**Salmo salar rps20 (40S ribosomal protein S20)**

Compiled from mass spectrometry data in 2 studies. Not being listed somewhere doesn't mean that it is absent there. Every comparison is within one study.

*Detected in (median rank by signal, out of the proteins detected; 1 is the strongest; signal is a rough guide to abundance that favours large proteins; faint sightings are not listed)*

pituitary gland: rank 580 of 9400 (1 study)
skin mucus: rank 200 of 860 (1 study)
telencephalon: rank 1400 of 9700 (1 study)
medulla oblongata: rank 1500 of 9100 (1 study)
optic tectum: rank 1800 of 9400 (1 study)
cerebellum: rank 2400 of 9300 (1 study)